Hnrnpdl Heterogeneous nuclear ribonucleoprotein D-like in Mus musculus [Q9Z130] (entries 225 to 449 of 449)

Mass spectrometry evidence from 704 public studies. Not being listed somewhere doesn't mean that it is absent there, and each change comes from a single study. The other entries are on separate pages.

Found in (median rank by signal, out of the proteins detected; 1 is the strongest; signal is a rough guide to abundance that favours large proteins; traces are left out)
sublingual gland; #1500 of 3900 (1 study)
muscle; #1400 of 3500 (2 studies, 1300 to 1500)
Pfa1 embryonic fibroblasts; #1000 of 1900 (1 study)
stomach; #2100 of 7700 (3 studies, 1200 to 2400)
Paneth cells (Mus musculus with Salmonella enterica); #1600 of 4600 (1 study)
2-cell embryo; #1100 of 2200 (1 study)
mesangial cells; #1400 of 3500 (1 study)
bone marrow monocytes; #1600 of 4100 (1 study)
TtT/GF cells; #1100 of 2000 (1 study)
gastruloids; #1700 of 5000 (1 study)
spinal cord; #1400 of 3400 (4 studies, 1100 to 2400)
brain endothelial cells; #1600 of 4300 (5 studies, 470 to 2000)
colon; #1500 of 3900 (9 studies, middle half 1300 to 2100)
distal colon; #1900 of 6000 (1 study)
circle of Willis; #1600 of 4000 (1 study)
8-cell embryo; #1600 of 3900 (2 studies, 1100 to 2000)
lung tumor-derived cells; #1100 of 1800 (1 study)
Paneth cells; #1700 of 4600 (1 study)
back skin; #1500 of 3600 (1 study)
embryo; #1900 of 5400 (2 studies, 1100 to 2600)
pancreas; #2200 of 7400 (2 studies, 1300 to 3000)
B16-F10 cells; #2200 of 7400 (1 study)
1-cell embryo; #1300 of 2500 (1 study)
right ventricle; #1800 of 4900 (3 studies, 1800 to 2100)
aortic root; #1300 of 2400 (1 study)
left atrium; #1900 of 5300 (2 studies, 1700 to 2100)
small intestine epithelium; #1700 of 4200 (2 studies, 1500 to 1900)
heart; #1800 of 4700 (20 studies, middle half 1200 to 2200)
right atrium; #2000 of 5500 (2 studies, 1900 to 2000)
ear dermis; #1200 of 2000 (1 study)
ventral mesencephalon; #1000 of 1500 (1 study)
alveolar type 2 cells; #1700 of 3700 (1 study)
lung neutrophils; #1700 of 4000 (2 studies, 1500 to 1900)
glomerular endothelial cells; #1700 of 4000 (1 study)
tendon; #1300 of 2300 (1 study)
splenic CD4+ T cells; #1100 of 1700 (1 study)
full-grown oocytes; #1300 of 2200 (1 study)
reticulocytes; #1200 of 2000 (1 study)
proximal colon; #2100 of 5900 (1 study)
immortalized macrophages; #1900 of 4900 (1 study)
cortico-hippocampal neurons; #1700 of 3800 (1 study)
nucleus accumbens; #1100 of 1600 (3 studies, 810 to 1600)
lymph node fibroblastic reticular cells; #1500 of 2800 (1 study)
glomerulus; #2000 of 5100 (4 studies, 380 to 2400)
adipose tissue; #2300 of 6500 (1 study)
EpH4 cells; #1200 of 1800 (1 study)
skin; #1500 of 2600 (4 studies, 970 to 1700)
corpus callosum; #2000 of 5100 (2 studies, 1800 to 2300)
LM3 cells; #2200 of 5800 (1 study)
heart left ventricle; #1900 of 4200 (3 studies, 780 to 2700)
left ventricle; #2000 of 4900 (4 studies, 1700 to 2700)
visceral adipose tissue; #2300 of 6300 (2 studies, 1200 to 3400)
rectus femoris muscle; #1500 of 2700 (1 study)
ventral tegmental area; #1700 of 3200 (1 study)
spinal cord macrophages; #2800 of 8400 (1 study)
liver; #2200 of 5300 (60 studies, middle half 1600 to 2600)
brown adipose tissue; #2100 of 4700 (7 studies, 1200 to 3500)
forepaw; #1800 of 3500 (1 study)
subcutaneous adipose tissue; #2500 of 6200 (2 studies, 1600 to 3300)
submandibular gland; #2000 of 3900 (1 study)
bone marrow-derived dendritic cells; #1700 of 2900 (2 studies, 1600 to 1800)
KPK cells; #1900 of 3700 (1 study)
bone marrow-derived dendritic cells (Mus musculus with Murine coronavirus); #1700 of 2600 (1 study)
preosteoclasts; #2500 of 5600 (1 study)
kidney; #2600 of 5800 (18 studies, middle half 1800 to 3100)
colon (Mus musculus with Citrobacter rodentium); #2500 of 4700 (1 study)
GT1-7 cells; #2200 of 3700 (1 study)
muscle-tendon junction; #2100 of 3400 (1 study)
reprogrammed hepatocytes; #2400 of 3800 (1 study)
gastric epithelial cells; #2600 of 4400 (1 study)
late 2-cell embryo; #2900 of 5200 (2 studies, 2300 to 3500)
alveolar macrophages; #2500 of 4000 (1 study)
late 1-cell embryo; #3000 of 5200 (2 studies, 2300 to 3700)
cecum; #2700 of 4200 (1 study)
kidney tubules; #3700 of 6600 (1 study)
hippocampal graft (Homo sapiens with Mus musculus); #4300 of 7600 (1 study)

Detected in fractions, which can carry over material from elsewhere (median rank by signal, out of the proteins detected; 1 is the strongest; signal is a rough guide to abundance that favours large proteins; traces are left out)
brain, nucleus; #48 of 1600 (2 studies, 21 to 76)
pluripotent stem cells, chromatin; #92 of 5600 (1 study)
pachytene/diplotene/diakinesis spermatocytes, chromatin; #69 of 2000 (1 study)
leptotene/zygotene spermatocytes, chromatin; #68 of 1700 (1 study)
C2C12 cells, nucleus; #220 of 5800 (1 study)
forebrain excitatory neurons, nucleus; #140 of 2100 (1 study)
brain, pericentric heterochromatin; #170 of 2800 (1 study)
Neuro-2a cells, insoluble fraction; #120 of 800 (1 study)
embryonic stem cells, chromatin; #280 of 3200 (5 studies, 60 to 520)
iKras PDAC cells, RNA-bound proteins (OOPS interface); #230 of 2200 (1 study)
liver, nucleus; #280 of 2800 (1 study)
embryonic fibroblasts, chromatin gradient fraction 5; #140 of 570 (1 study)
liver, extracellular matrix; #320 of 2800 (1 study)
embryonic stem cells, nucleus; #400 of 4200 (3 studies, 120 to 450)
embryonic fibroblasts, chromatin gradient fraction 4; #270 of 1900 (1 study)
mesothelial cells, membranes; #480 of 6000 (1 study)
retina, membranes; #420 of 4200 (1 study)
hepatic stellate cells, membranes; #410 of 3900 (1 study)
iKras PDAC cells, OOPS organic phase; #370 of 2800 (1 study)
brain, peptide fraction (molecular weight cut-off filtrate); #180 of 680 (1 study)
embryonic stem cells, nuclear extract; #410 of 3200 (2 studies, 380 to 440)
induced regulatory T cells, cell surface; #350 of 2400 (1 study)
retina outer nuclear layer, outer nuclear layer; #430 of 3200 (1 study)
brain microvessels, microvascular fragments; #750 of 9100 (1 study)
early differentiated embryonic stem cells, chromatin; #600 of 4200 (1 study)
spinal cord, insoluble fraction; #580 of 3800 (1 study)
GT1-7 cells, mitochondria; #590 of 3400 (1 study)
brown adipose tissue, mitochondria; #680 of 4300 (1 study)
stem cells, chromatin; #690 of 4300 (1 study)
cortical cultures, culture medium (Mus musculus with Human alphaherpesvirus 1); #540 of 2600 (1 study)
bone marrow, membranes; #1100 of 8500 (1 study)
embryonic fibroblasts, chromatin gradient fraction 2; #520 of 1900 (1 study)
liver, pericentric heterochromatin; #550 of 2100 (1 study)
dental epithelium, nucleus; #540 of 2000 (1 study)
epiblast stem cells, chromatin; #810 of 4000 (1 study)
small intestinal epithelial cells, membranes; #1000 of 6400 (1 study)
cortical cultures, culture medium; #690 of 2500 (1 study)
skeletal muscle, soluble fraction; #770 of 3100 (1 study)
cerebral cortex, synaptoneurosomes; #1500 of 8600 (1 study)
C2C12 cells, cytoplasm; #1300 of 6900 (1 study)
kidney, nuclear extract; #1400 of 7200 (1 study)
brain, synaptoneurosomes; #1100 of 4300 (1 study)
bone marrow, cytoplasm; #1700 of 7300 (1 study)
lung, nuclear extract; #1900 of 7400 (1 study)
liver, nuclear extract; #1800 of 6500 (1 study)
cerebral cortex, cytosol; #2400 of 8200 (1 study)

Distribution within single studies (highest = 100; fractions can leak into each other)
brain 100, kidney 31, liver 28
spleen 100, thymus 95, lung 6
blastocyst 100, morula 65, 8-cell embryo 51, MII oocytes 45, down to 4-cell embryo 42
brain nucleus 100, brain pericentric heterochromatin 31, liver nucleus 18, liver pericentric heterochromatin 6
microglia 100, cultured microglia 37, BV-2 cells 36
brain 100, kidney 33, liver 30
brain 100, skeletal muscle 84, bone marrow 65, spleen 59, down to stomach 29
fractions of neural stem cells: nucleus 100, whole 29, cytosol 29
cerebellum 100, olfactory bulb 74, frontal cortex 71, hippocampus 61, down to tectum 46
rod photoreceptors 100, cone photoreceptors 62, retina 15
fractions of 4T1 cells: large extracellular vesicles 100, 2800 g pellet 59, small extracellular vesicles 52, blebbisomes 44

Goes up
50 uM H2O2 for 12 h vs untreated — mouse 661W photoreceptor-derived cells — 1.4-fold (n=3)
LPS + IL-4 stimulation vs naive — primary B cells from mouse lymph nodes, activated in culture — 1.8-fold (n=3)
blastocyst vs full-grown oocyte — blastocysts from C57BL/6J female x PWK/PhJ male mice, cultured in vitro from 8-cell embryos vs full-grown oocytes of C57BL/6J female mice — 7.4-fold (n=2)
Zbed6 knockout vs wild type — C2C12 mouse myoblast cells — 1.9-fold
24 h anti-CD3/CD28 activation vs resting, wild type — naive CD4 T cells sorted from lymph nodes of mice — 2.1-fold (n=3)
CD3/CD28 stimulation for 48 h vs not stimulated, Foxk1 knockout — CD8+ T cells from wild-type mice — 2-fold (n=4)
DSS colitis day 10 vs healthy — decellularized extracellular matrix of colon from mice — 2.5-fold (n=5)
DSS colitis day 80 vs healthy — decellularized extracellular matrix of colon from mice — 3.6-fold (n=5)
48 h vs 0 h — mouse embryonic stem cell-derived gastruloids — 1.8-fold (n=3)
120 h vs 0 h — mouse embryonic stem cell-derived gastruloids — 1.8-fold (n=3)
96 h vs 0 h — mouse embryonic stem cell-derived gastruloids — 1.7-fold (n=3)
transfected Kdo2-lipid A (1 ng/mL, 24 h) vs untreated — immortalized bone-marrow-derived macrophages from mice — 2-fold (n=3)
wild-type Citrobacter rodentium infection vs uninfected — intestinal epithelial cells isolated from the colon of mice — 1.9-fold (n=2)
unilateral ureteral obstruction vs sham operation — kidney of adult mice — 6.8-fold (n=5)
30% caloric restriction vs ad libitum feeding, both with vehicle — kidney of adult male C57Bl6 mice — quantified only in restriction + vehicle (n=5)
ischemia-reperfusion injury vs sham, both on methionine-deprived diet — kidney of male mice — 1.5-fold (n=3)
Apc/Smad4 intestinal cancer cachexia vs wild-type littermates, males — liver of C57BL/6N-background mice — 1.3-fold (n=2)
HCC recurrence vs no recurrence — distant normal liver tissue of mice with hepatocellular carcinoma — 2-fold (n=7)
32 °C vs 37 °C, both in 350 mOsm/l medium — quiescent primary lung fibroblasts from mice, grown to confluence in culture — 1.4-fold (n=2)
IgE and IL-4 vs untreated — cultured primary mouse mast cells — 2.4-fold (n=4)
IgE and IL-33 vs untreated — cultured primary mouse mast cells — 2-fold (n=4)
IL-4 and IL-33 vs untreated — cultured primary mouse mast cells — 2.9-fold (n=4)
IgE, IL-4 and IL-33 vs untreated — cultured primary mouse mast cells — 2.1-fold (n=4)
24 h activation with anti-CD3/CD28 vs resting, young mice — naive CD4+ T cells purified from spleens of mice — 2.1-fold (n=3)
valinomycin vs vehicle — mouse NIH-3T3 fibroblasts — 2.1-fold (n=3)
Maea conditional knockout (Vav1-Cre) vs wild type — sorted blood reticulocytes of mice — 1.6-fold (n=2)
chronic hypoxia vs standard chow diet (normoxia) — right ventricle of adult mice — 1.6-fold (n=4)
activated (CD11a-positive) vs control (CD11a-negative) CD4+ T cells, in P2rx7 knockout mice — flow-sorted splenic CD4+ T cells from Plasmodium chabaudi-infected mice at day 6 of infection — 1.7-fold (n=3)
smooth muscle-specific LRP1 knockout vs wild type — superior mesenteric artery of 14-week-old mice — 2.4-fold (n=4)

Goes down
4 weeks vs 1 week of age — brain of C57BL/6J mice — 1.8-fold (n=9)
wild-type C. rodentium-attached cells (6 dpi) vs uninfected — EpCAM+ colonic epithelial cells sorted from distal colon of C57BL/6 mice — 1.6-fold (n=3)
CRM12 C. rodentium-attached cells (6 dpi) vs uninfected — EpCAM+ colonic epithelial cells sorted from distal colon of C57BL/6 mice — 1.9-fold (n=3)
C. rodentium-attached vs non-attached cells, CRM12 infection at 6 dpi — EpCAM+ colonic epithelial cells sorted from distal colon of C57BL/6 mice — 1.5-fold (n=3)
day 3 vs day 0 of reprogramming, wild-type — mouse embryonic fibroblasts and early iPSC colonies during reprogramming with Yamanaka factors — 2.4-fold (n=3)
day 3 vs day 0 of reprogramming, CYLD-deficient — mouse embryonic fibroblasts and early iPSC colonies during reprogramming with Yamanaka factors — 1.7-fold (n=3)
Elp3 knockout vs control, both DMSO — mouse EPP2 pancreatic cancer cells with doxycycline-induced Cas9 — 1.6-fold (n=5)
Ctu1 knockout vs control, both with 50 nM rapamycin — mouse EPP2 pancreatic cancer cells with doxycycline-induced Cas9 — 1.9-fold (n=5)
Elp3 knockout vs control, both with 50 nM rapamycin — mouse EPP2 pancreatic cancer cells with doxycycline-induced Cas9 — 1.8-fold (n=5)
50 nM rapamycin (40 h) vs DMSO in Ctu1 knockout cells — mouse EPP2 pancreatic cancer cells with doxycycline-induced Cas9 — 1.9-fold (n=5)
50 nM rapamycin (40 h) vs DMSO in Elp3 knockout cells — mouse EPP2 pancreatic cancer cells with doxycycline-induced Cas9 — 1.6-fold (n=5)
day 4 neutrophils vs day 0 progenitors, control cells — neutrophils differentiated from mouse Hoxb8 cells for 4 days vs mouse Hoxb8 cell-derived progenitors, before differentiation — 2.5-fold (n=3)
4 weeks vs 1 week of age — kidney of C57BL/6J mice — 2.5-fold (n=10)
ethanol vs untreated, in Bbs4 knockout cells — mouse kidney medullary (KM) cells — 1.8-fold (n=3)
4 weeks vs 1 week of age — liver of C57BL/6J mice — 2-fold (n=10)
postnatal day 5 vs day 2 — oocytes isolated from mouse ovaries — 2.1-fold (n=6)
postnatal day 15 vs day 10 — oocytes isolated from mouse ovaries — 1.9-fold (n=6)
beta-cell Vps41 knockout vs floxed control — pancreatic islets of female mice — 1.7-fold (n=3)
24 h 2D culture of primary hepatocytes vs whole liver — primary hepatocytes isolated from liver of adult male C57BL/6NTac mice and 2D-cultured vs liver of adult male C57BL/6NTac mice — 2.3-fold (n=8)
old vs young — back skin of mice — 1.7-fold (n=4)
HDAC1 knockout vs wild type, under classical Th2 polarisation — in vitro polarised CD4+ T cells from spleen and lymph nodes of mice — 1.6-fold (n=4)
high-fat diet vs control diet — visceral white adipose tissue of adult male C57BL/6 mice — 1.8-fold (n=6)

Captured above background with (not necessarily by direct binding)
UV cross-linked vs non-cross-linked, wild type — RNA-bound peptides from brain cells of 12-week-old wild-type and R6/2 Huntington's disease model mice — 290-fold (n=5)
UV cross-linked vs non-cross-linked, R6/2 model — RNA-bound peptides from brain cells of 12-week-old wild-type and R6/2 Huntington's disease model mice — 100-fold (n=5)
NET RNA probe pull-down vs FLUC RNA probe pull-down — lysates of differentiated mouse CAD cells — 2.7-fold (n=4)
FUS pull-down vs control pull-down — affinity pull-downs from cultured mouse cells — 5.8-fold (n=4)
AP-2α pull-down vs control IgG — anti-AP-2α pull-downs from embryonic mouse telencephalon (cortex) lysates vs anti-IgG pull-downs from embryonic mouse telencephalon (cortex) lysates — quantified only in AP-2α pull-down (n=5)
Xist ΔB+C ChIRP (doxycycline) vs no-doxycycline full-length control — Xist ChIRP pull-downs from differentiated male mouse embryonic stem cells carrying inducible Xist (day 3 of differentiation) — quantified only in Xist ΔB+C DOX (n=3)
Morc3-3xFLAG pull-down vs untagged control pull-down — anti-FLAG pull-downs from crosslinked chromatin of mouse embryonic stem cells — quantified only in Morc3-FLAG (n=3)
wild-type Morc3-3xFLAG rescue pull-down vs untagged control pull-down — anti-FLAG pull-downs from crosslinked chromatin of mouse embryonic stem cells — 12-fold (n=3)
EU-labelled vs no-EU control, 0 h of NANOG degradation — EU-RNA click-chemistry pull-downs from mouse embryonic stem cells — 4.4-fold (n=3)
EU-labelled vs no-EU control, 2 h of NANOG degradation — EU-RNA click-chemistry pull-downs from mouse embryonic stem cells — 3.3-fold (n=3)
EU-labelled vs no-EU control, 6 h of NANOG degradation — EU-RNA click-chemistry pull-downs from mouse embryonic stem cells — 3-fold (n=3)
NET RNA probe pull-down vs FLUC RNA probe pull-down — lysates of differentiated mouse Neuro-2a cells — 2.1-fold (n=4)
wild-type SFPQ pull-down vs empty vector — co-immunoprecipitations from mouse N2A cells expressing HA-tagged human SFPQ variants or empty vector — 12-fold (n=4)
altSFPQ pull-down vs empty vector — co-immunoprecipitations from mouse N2A cells expressing HA-tagged human SFPQ variants or empty vector — 9.9-fold (n=4)
NLS-truncated SFPQ pull-down vs empty vector — co-immunoprecipitations from mouse N2A cells expressing HA-tagged human SFPQ variants or empty vector — 7-fold (n=4)
wild-type SFPQ pull-down vs empty vector, both under oxidative stress — co-immunoprecipitations from mouse N2A cells expressing HA-tagged human SFPQ variants or empty vector — 7.1-fold (n=4); this study has 2 more such comparisons
B2 SINE 5' fragment RNA pull-down vs biotin-only pull-down — sciatic nerve axoplasm of mice, pulled down with biotinylated RNA — 3.3-fold (n=3)
B2 SINE 3' fragment RNA pull-down vs biotin-only pull-down — sciatic nerve axoplasm of mice, pulled down with biotinylated RNA — 3.2-fold (n=3)
inceptor antibody IP vs isotype control IP — anti-inceptor immunoprecipitates from testis of adult wild-type mice vs anti-IgG isotype control immunoprecipitates from testis of adult wild-type mice — 8.3-fold (n=6)
APEX2 labeling vs APEX2-negative control — streptavidin pull-downs from ventral midbrain of adult mice with APEX2 expressed in dopaminergic neurons — 5.9-fold (n=4)

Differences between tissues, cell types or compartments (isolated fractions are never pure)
brain capillary fraction vs whole brain lysate — Mus musculus — 1.9-fold lower (n=4)
GFP-positive interneurons vs GFP-negative cells, both from sham mice — Mus musculus — 1.9-fold higher (n=6)
dentate gyrus granule cells vs CA pyramidal cells — Mus musculus — 1.9-fold higher (n=2)
nuclear extract vs cytosolic fraction — fractions of E14 mouse embryonic stem cells — 4.3-fold higher (n=2)
RFP-positive vs reporter-negative cells — FACS-sorted cells from mouse embryonic stem cell-derived gastruloids — 1.8-fold lower (n=3)
kidney vs brain — Mus musculus — 3.3-fold lower (n=2)
kidney vs brain — Mus musculus — 3.1-fold lower (n=2)
kidney vs liver, ZT4 — Mus musculus nuclear extract — 1.6-fold higher (n=3)
kidney vs liver, ZT7 — Mus musculus nuclear extract — 1.5-fold higher (n=3)
Lgr5-high cells vs Lgr5-low cells — Mus musculus — 1.8-fold higher (n=12)
liver vs brain — Mus musculus — 3.6-fold lower (n=2)
liver vs brain — Mus musculus — 3.3-fold lower (n=2)
nucleus vs whole cell input — mouse neural stem cells — 3.4-fold higher (n=4)
nucleus vs cytosol — mouse neural stem cells — 3.5-fold higher (n=4)
outer nuclear layer vs photoreceptor segments, in control mice — Mus musculus — 6.1-fold higher (n=6)
TIS vs parental cell lysate — Mus musculus T-cell blasts — 14-fold lower (n=3)
exosomes vs parental cell lysate — Mus musculus T-cell blasts — 160-fold lower (n=3)
TIS vs parental cell lysate — Mus musculus T-cell blasts — 34-fold lower (n=3)
exosomes vs parental cell lysate — Mus musculus T-cell blasts — 10-fold lower (n=3)

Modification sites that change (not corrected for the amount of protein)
S122 phosphorylation (Q9Z130): chronic insulin vs untreated, both insulin-stimulated — mouse 3T3-L1 adipocytes differentiated in culture — 1.5-fold higher (n=4)
S122 phosphorylation (Q9Z130): quizartinib (24 h) vs untreated — mouse Ba/F3 cells expressing FLT3-ITD with the insertion in the juxtamembrane domain — 1.6-fold higher (n=4)